# A0A3Q7EM11 – Peptidase A1 domain-containing protein, Solanum lycopersicum

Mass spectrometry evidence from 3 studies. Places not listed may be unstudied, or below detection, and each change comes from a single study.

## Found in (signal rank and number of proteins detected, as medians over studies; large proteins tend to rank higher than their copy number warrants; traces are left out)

  leaf  #660 of 2100 (1 study)
  stamen  #660 of 2100 (1 study)

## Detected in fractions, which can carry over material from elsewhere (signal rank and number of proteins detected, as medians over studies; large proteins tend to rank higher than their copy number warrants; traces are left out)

  leaf, apoplast  #20 of 520 (1 study)